## Nkg7 Protein NKG7, Mus musculus [Q99PA5]

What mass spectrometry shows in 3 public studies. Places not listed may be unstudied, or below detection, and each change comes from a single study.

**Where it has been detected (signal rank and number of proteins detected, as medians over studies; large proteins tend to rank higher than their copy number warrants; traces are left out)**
* CD8 T cells | no. 4200 of 6800 (2 studies, 3800 to 4600)

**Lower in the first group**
* CD3/CD28 stimulation for 48 h vs not stimulated, Foxk1 knockout [CD8+ T cells from wild-type mice]: 3.5× (n=4)
* high-fat diet with ethanol in drinking water vs untreated [peptidisc membrane protein library from liver of mice]: 1.8× (n=3)

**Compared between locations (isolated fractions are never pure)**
* lung vs liver [Mus musculus membranes]: 2.9× lower (n=3)